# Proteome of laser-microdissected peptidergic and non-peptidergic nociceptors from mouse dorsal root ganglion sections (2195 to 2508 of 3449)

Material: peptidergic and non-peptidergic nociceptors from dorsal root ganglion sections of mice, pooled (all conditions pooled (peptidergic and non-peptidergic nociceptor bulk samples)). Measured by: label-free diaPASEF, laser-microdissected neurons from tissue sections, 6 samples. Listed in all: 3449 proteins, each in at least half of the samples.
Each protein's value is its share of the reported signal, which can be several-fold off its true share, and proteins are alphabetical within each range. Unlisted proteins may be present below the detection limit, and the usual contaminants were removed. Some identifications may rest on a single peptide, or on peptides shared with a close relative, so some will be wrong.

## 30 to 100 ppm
- Aak1 – AP2-associated protein kinase 1
- Abca3 – Phospholipid-transporting ATPase ABCA3
- Abcc5 – ATP-binding cassette sub-family C member 5
- Abr – Active breakpoint cluster region-related protein
- Acad12 – Acyl-Coenzyme A dehydrogenase family, member 12
- Afg2b – ATPase family gene 2 protein homolog B
- Ago1 – Protein argonaute-1
- Agpat4 – 1-acyl-sn-glycerol-3-phosphate acyltransferase delta
- Ak5 – Adenylate kinase isoenzyme 5
- Alcam – CD166 antigen
- Aldh5a1 – Succinate-semialdehyde dehydrogenase, mitochondrial
- Alpl – Alkaline phosphatase, tissue-nonspecific isozyme
- Ankfy1 – Rabankyrin-5
- Arfgef1 – Brefeldin A-inhibited guanine nucleotide-exchange protein 1
- Arfip2 – Arfaptin-2
- Arhgap26 – Rho GTPase-activating protein 26
- Arid1a – AT-rich interactive domain-containing protein 1A
- Armc6 – Armadillo repeat-containing protein 6
- Armc8 – Armadillo repeat-containing protein 8
- Arsa – Arylsulfatase A
- Art3 – Ecto-ADP-ribosyltransferase 3
- Atp6v1d – V-type proton ATPase subunit D
- Bgn – Biglycan
- Bpnt1 – 3'(2'),5'-bisphosphate nucleotidase 1
- Brd4 – Bromodomain-containing protein 4
- Brox – BRO1 domain-containing protein BROX
- Bscl2 – Seipin
- Cab39l – Calcium-binding protein 39-like
- Cad – Multifunctional protein CAD
- Camsap2 – Calmodulin-regulated spectrin-associated protein 2
- Cast – Calpastatin
- Cbx1 – Chromobox protein homolog 1
- Cbx3 – Chromobox protein homolog 3
- Cc2d1b – Coiled-coil and C2 domain-containing protein 1B
- Ccdc127 – Coiled-coil domain-containing protein 127
- Ccdc22 – Coiled-coil domain-containing protein 22
- Ccdc6 – Coiled-coil domain-containing protein 6
- Cd200 – OX-2 membrane glycoprotein
- Cdc73 – Parafibromin
- Cherp – Calcium homeostasis endoplasmic reticulum protein
- Clip1 – CAP-Gly domain-containing linker protein 1
- Clpp – ATP-dependent Clp protease proteolytic subunit, mitochondrial
- Clptm1 – Putative lipid scramblase CLPTM1
- Clu – Clusterin
- Clybl – Citramalyl-CoA lyase, mitochondrial
- Cnpy3 – Protein canopy homolog 3
- Commd2 – COMM domain-containing protein 2
- Cops8 – COP9 signalosome complex subunit 8
- Copz1 – Coatomer subunit zeta-1
- Cspg4 – Chondroitin sulfate proteoglycan 4
- Ctif – CBP80/20-dependent translation initiation factor
- Cuedc2 – CUE domain-containing protein 2
- Cux1 – Homeobox protein cut-like 1
- Cwc22 – Pre-mRNA-splicing factor CWC22 homolog
- Cyb5a – Cytochrome b5
- Cyth3 – Cytohesin-3
- Degs1 – Sphingolipid delta(4)-desaturase DES1
- Dglucy – D-glutamate cyclase, mitochondrial
- Dhrs7b – Dehydrogenase/reductase SDR family member 7B
- Dhx29 – ATP-dependent RNA helicase DHX29
- Dkc1 – H/ACA ribonucleoprotein complex subunit DKC1
- Dnaja4 – DnaJ homolog subfamily A member 4
- Dnajb1 – DnaJ homolog subfamily B member 1
- Dock7 – Dedicator of cytokinesis protein 7
- Dpp3 – Dipeptidyl peptidase 3
- Dzank1 – Double zinc ribbon and ankyrin repeat-containing protein 1
- Echdc1 – Ethylmalonyl-CoA decarboxylase
- Eftud2 – 116 kDa U5 small nuclear ribonucleoprotein component
- Eif2b4 – Translation initiation factor eIF2B subunit delta
- Elapor2 – Endosome/lysosome-associated apoptosis and autophagy regulator family member 2
- Elp1 – Elongator complex protein 1
- Emc3 – ER membrane protein complex subunit 3
- Emd – Emerin
- Erc1 – ELKS/Rab6-interacting/CAST family member 1
- Ero1a – ERO1-like protein alpha
- Exoc2 – Exocyst complex component 2
- Exoc6 – Exocyst complex component 6
- Exog – Nuclease EXOG, mitochondrial
- Fam120c – Constitutive coactivator of PPAR-gamma-like protein 2
- Fam20b – Glycosaminoglycan xylosylkinase
- Fam91a1 – Protein FAM91A1
- Fbxo22 – F-box only protein 22
- Fbxo6 – F-box only protein 6
- Fryl – FRY like transcription coactivator
- Fxyd2 – Sodium/potassium-transporting ATPase subunit gamma
- Fyttd1 – UAP56-interacting factor
- Gaa – Lysosomal alpha-glucosidase
- Galnt14 – Polypeptide N-acetylgalactosaminyltransferase 14
- Gan – Gigaxonin
- Gapvd1 – GTPase-activating protein and VPS9 domain-containing protein 1
- Get4 – Golgi to ER traffic protein 4 homolog
- Gga1 – ADP-ribosylation factor-binding protein GGA1
- Gigyf2 – GRB10-interacting GYF protein 2
- Git1 – ARF GTPase-activating protein GIT1
- Gk – Glycerol kinase
- Glrx5 – Glutaredoxin-related protein 5, mitochondrial
- Glyr1 – Cytokine-like nuclear factor N-PAC
- Gmpr – GMP reductase 1
- Gnb4 – Guanine nucleotide-binding protein subunit beta-4
- Gphn – Gephyrin
- Gpx4 – Phospholipid hydroperoxide glutathione peroxidase GPX4
- Gss – Glutathione synthetase
- Gstt1 – Glutathione S-transferase theta-1
- Hax1 – HCLS1-associated protein X-1
- Hexim1 – Protein HEXIM1
- Hip1 – Huntingtin-interacting protein 1
- Hmgb3 – High mobility group protein B3
- Hnrnpll – Heterogeneous nuclear ribonucleoprotein L-like
- Hsbp1 – Heat shock factor-binding protein 1
- Hspa14 – Heat shock 70 kDa protein 14
- Htt – Huntingtin
- Hypk – Huntingtin-interacting protein K
- Igbp1 – Immunoglobulin-binding protein 1
- Igtp – Immunity-related GTPase family M protein 3
- Ilkap – Integrin-linked kinase-associated serine/threonine phosphatase 2C
- Inpp1 – Inositol polyphosphate 1-phosphatase
- Ipo4 – Importin-4
- Ipo9 – Importin-9
- Irf2bpl – Probable E3 ubiquitin-protein ligase IRF2BPL
- Isca2 – Iron-sulfur cluster assembly 2 homolog, mitochondrial
- Isoc2a – Isochorismatase domain-containing protein 2A
- Itgb3 – Integrin beta-3
- Itih5 – Inter-alpha-trypsin inhibitor heavy chain H5
- Jph3 – Junctophilin-3
- Kif3a – Kinesin-like protein KIF3A
- Klc4 – Kinesin light chain 4
- Kpna4 – Importin subunit alpha-3
- Letmd1 – LETM1 domain-containing protein 1
- Lgals8 – Galectin-8
- Limd2 – LIM domain-containing protein 2
- Lrrfip2 – Leucine-rich repeat flightless-interacting protein 2
- Lsm2 – U6 snRNA-associated Sm-like protein LSm2
- Lta4h – Leukotriene A-4 hydrolase
- Luc7l – Putative RNA-binding protein Luc7-like 1
- Man1b1 – Endoplasmic reticulum mannosyl-oligosaccharide 1,2-alpha-mannosidase
- Man2c1 – Alpha-mannosidase 2C1
- Map2k4 – Dual specificity mitogen-activated protein kinase kinase 4
- Map7 – Ensconsin
- Map7d1 – MAP7 domain-containing protein 1
- Mark2 – Serine/threonine-protein kinase MARK2
- Matn2 – Matrilin-2
- Mccc2 – Methylcrotonoyl-CoA carboxylase beta chain, mitochondrial
- Mdp1 – Magnesium-dependent phosphatase 1
- Mfap1a/Mfap1b – Microfibrillar-associated protein 1A
- Mindy1 – Ubiquitin carboxyl-terminal hydrolase MINDY-1
- Mmab – Corrinoid adenosyltransferase MMAB
- Mon2 – Protein MON2 homolog
- Mpp2 – MAGUK p55 subfamily member 2
- Mrps23 – Small ribosomal subunit protein mS23
- Mrps5 – Small ribosomal subunit protein uS5m
- Msto1 – Protein misato homolog 1
- Mtss1 – Protein MTSS 1
- Mvd – Diphosphomevalonate decarboxylase
- Mvk – Mevalonate kinase
- Mybbp1a – Myb-binding protein 1A
- Myo1c – Unconventional myosin-Ic
- Myo1d – Unconventional myosin-Id
- Nans – N-acetylneuraminate-9-phosphate synthase
- Nat8l – N-acetylaspartate synthetase
- Naxd – ATP-dependent (S)-NAD(P)H-hydrate dehydratase
- Nckipsd – NCK-interacting protein with SH3 domain
- Nde1 – Nuclear distribution protein nudE homolog 1
- Ndufa6 – NADH dehydrogenase [ubiquinone] 1 alpha subcomplex subunit 6
- Ndufb9 – NADH dehydrogenase [ubiquinone] 1 beta subcomplex subunit 9
- Ndufs5 – NADH dehydrogenase [ubiquinone] iron-sulfur protein 5
- Ndufs6 – NADH dehydrogenase [ubiquinone] iron-sulfur protein 6, mitochondrial
- Nek9 – Serine/threonine-protein kinase Nek9
- Nemf – Ribosome quality control complex subunit NEMF
- Nenf – Neudesin
- Niban1 – Protein Niban 1
- Niban2 – Protein Niban 2
- Nnt – NAD(P) transhydrogenase, mitochondrial
- Nudcd1 – NudC domain-containing protein 1
- Nudt3 – Diphosphoinositol polyphosphate phosphohydrolase 1
- Nup153 – Nuclear pore complex protein Nup153
- Nup98 – Nuclear pore complex protein Nup98-Nup96
- Nutf2 – Nuclear transport factor 2
- Ogdhl – oxoglutarate dehydrogenase (succinyl-transferring)
- Ogfr – Opioid growth factor receptor
- Opa3 – Optic atrophy 3 protein homolog
- Paip1 – Polyadenylate-binding protein-interacting protein 1
- Pals2 – Protein PALS2
- Pde11a – Dual 3',5'-cyclic-AMP and -GMP phosphodiesterase 11A
- Pfas – Phosphoribosylformylglycinamidine synthase
- Phactr2 – Phosphatase and actin regulator
- Phf5a – PHD finger-like domain-containing protein 5A
- Pi4k2a – Phosphatidylinositol 4-kinase type 2-alpha
- Pigz – GPI alpha-1,2-mannosyltransferase 4
- Pih1d1 – PIH1 domain-containing protein 1
- Pir – Pirin
- Pitpna – Phosphatidylinositol transfer protein alpha isoform
- Pja1 – E3 ubiquitin-protein ligase Praja-1
- Plekha6 – Pleckstrin homology domain-containing family A member 6
- Plpbp – Pyridoxal phosphate homeostasis protein
- Plscr3 – Phospholipid scramblase 3
- Pmm1 – Phosphomannomutase 1
- Pnkd – Probable thioesterase PNKD
- Pnpla6 – Patatin-like phospholipase domain-containing protein 6
- Polr1c – DNA-directed RNA polymerases I and III subunit RPAC1
- Polr2e – DNA-directed RNA polymerases I, II, and III subunit RPABC1
- Ppm1l – Protein phosphatase 1L
- Ppt1 – Palmitoyl-protein thioesterase 1
- Pqbp1 – Polyglutamine-binding protein 1
- Prepl – Prolyl endopeptidase-like
- Prkaca – cAMP-dependent protein kinase catalytic subunit alpha
- Prkar1b – cAMP-dependent protein kinase type I-beta regulatory subunit
- Prkce – Protein kinase C epsilon type
- Prp4k – Serine/threonine-protein kinase PRP4 homolog
- Prrc1 – Protein PRRC1
- Psmb10 – Proteasome subunit beta type-10
- Psmb3 – Proteasome subunit beta type-3
- Psme2 – Proteasome activator complex subunit 2
- Pum1 – Pumilio homolog 1
- Pvalb – Parvalbumin alpha
- Pycr2 – Pyrroline-5-carboxylate reductase 2
- Q8C3W1 – Uncharacterized protein C1orf198 homolog
- Q91V76 – Ester hydrolase C11orf54 homolog
- Rab24 – Ras-related protein Rab-24
- Rab9b – Ras-related protein Rab-9B
- Ralgapa1 – Ral GTPase-activating protein subunit alpha-1
- Ralyl – RNA-binding Raly-like protein
- Rbm22 – Pre-mRNA-splicing factor RBM22
- Rbm25 – RNA-binding protein 25
- Rbp1 – Retinol-binding protein 1
- Rcc1 – Regulator of chromosome condensation
- Rcn1 – Reticulocalbin-1
- Rer1 – Protein RER1
- Rgs7 – Regulator of G-protein signaling 7
- Rheb – GTP-binding protein Rheb
- Rhog – Rho-related GTP-binding protein RhoG
- Rhot2 – Mitochondrial Rho GTPase 2
- Rimkla – N-acetylaspartylglutamate synthase A
- Rmdn3 – Regulator of microtubule dynamics protein 3
- Rpap3 – RNA polymerase II-associated protein 3
- Rph3a – Rabphilin-3A
- Rps6ka3 – Ribosomal protein S6 kinase alpha-3
- S100b – Protein S100-B
- Saraf – Store-operated calcium entry-associated regulatory factor
- Sec13 – Protein SEC13 homolog
- Sec23ip – SEC23-interacting protein
- Sec24a – Protein transport protein Sec24A
- Sgce – Epsilon-sarcoglycan
- Sh3bgrl – Adapter Sh3bgrl
- Sh3glb1 – Endophilin-B1
- Sigmar1 – Sigma non-opioid intracellular receptor 1
- Slc9a8 – Sodium/hydrogen exchanger 8
- Slk – STE20-like serine/threonine-protein kinase
- Smc1a – Structural maintenance of chromosomes protein 1A
- Snap25 – Synaptosomal-associated protein 25
- Snapin – SNARE-associated protein Snapin
- Snx1 – Sorting nexin-1
- Snx9 – Sorting nexin-9
- Sorbs2 – Sorbin and SH3 domain-containing protein 2
- Spart – Spartin
- Spcs3 – Signal peptidase complex subunit 3
- Sptlc1 – Serine palmitoyltransferase 1
- Srgap1 – SLIT-ROBO Rho GTPase-activating protein 1
- Srgap3 – SLIT-ROBO Rho GTPase-activating protein 3
- Srrm1 – Serine/arginine repetitive matrix protein 1
- Srsf11 – Serine and arginine-rich splicing factor 11
- Srsf4 – Serine/arginine-rich splicing factor 4
- Ssrp1 – FACT complex subunit SSRP1
- Stat2 – Signal transducer and activator of transcription 2
- Stau1 – Double-stranded RNA-binding protein Staufen homolog 1
- Stmn3 – Stathmin-3
- Stoml2 – Stomatin-like protein 2, mitochondrial
- Stx5 – Syntaxin-5
- Stxbp6 – Syntaxin-binding protein 6
- Suox – Sulfite oxidase, mitochondrial
- Syt6 – Synaptotagmin-6
- Tbc1d9b – TBC1 domain family member 9B
- Tcp11l1 – T-complex protein 11-like protein 1
- Tdrd3 – Tudor domain-containing protein 3
- Tmed5 – Transmembrane emp24 domain-containing protein 5
- Tmem11 – Transmembrane protein 11, mitochondrial
- Tmem43 – Transmembrane protein 43
- Tmf1 – TATA element modulatory factor
- Tnks1bp1 – 182 kDa tankyrase-1-binding protein
- Tomm40 – Mitochondrial import receptor subunit TOM40 homolog
- Tpd52 – Tumor protein D52
- Tra2a – Transformer-2 protein homolog alpha
- Trim25 – E3 ubiquitin/ISG15 ligase TRIM25
- Ttc5 – Tetratricopeptide repeat protein 5
- Txlna – Alpha-taxilin
- Txndc12 – Thioredoxin domain-containing protein 12
- U2surp – U2 snRNP-associated SURP motif-containing protein
- Uba3 – NEDD8-activating enzyme E1 catalytic subunit
- Uba6 – Ubiquitin-like modifier-activating enzyme 6
- Ube2z – Ubiquitin-conjugating enzyme E2 Z
- Ubqln2 – Ubiquilin-2
- Uchl5 – Ubiquitin carboxyl-terminal hydrolase isozyme L5
- Ufsp2 – Ufm1-specific protease 2
- Unc119 – Protein unc-119 homolog A
- Usp10 – Ubiquitin carboxyl-terminal hydrolase 10
- Usp13 – Ubiquitin carboxyl-terminal hydrolase 13
- Usp19 – Ubiquitin carboxyl-terminal hydrolase 19
- Usp35 – ubiquitinyl hydrolase 1
- Vamp2 – Vesicle-associated membrane protein 2
- Vbp1 – Prefoldin subunit 3
- Vps26b – Vacuolar protein sorting-associated protein 26B
- Vps26c – Vacuolar protein sorting-associated protein 26C
- Vwa8 – von Willebrand factor A domain-containing protein 8
- Wasf1 – Actin-binding protein WASF1
- Washc3 – WASH complex subunit 3
- Washc5 – WASH complex subunit 5
- Wdr13 – WD repeat-containing protein 13
- Wdr18 – WD repeat-containing protein 18
- Wdr91 – WD repeat-containing protein 91
- Xpo7 – Exportin-7
- Yipf3 – Protein YIPF3
- Ylpm1 – YLP motif-containing protein 1
- Znrd2 – Protein ZNRD2
- Zpr1 – Zinc finger protein ZPR1
- Zwint – Outer kinetochore KNL1 complex subunit ZWINT